# T-complex protein 1 subunit gamma (LOC103654781), Zea mays

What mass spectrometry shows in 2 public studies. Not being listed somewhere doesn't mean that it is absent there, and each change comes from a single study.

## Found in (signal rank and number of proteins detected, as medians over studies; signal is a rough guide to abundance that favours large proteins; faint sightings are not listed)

- leaf  no. 640 of 1500 (1 study)
- root  no. 3000 of 5200 (1 study)

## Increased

- leaves of popcorn maize seedlings of the osmotic-sensitive inbred line 1877-3 | PEG osmotic stress vs control in sensitive line | 1.7x (n=3)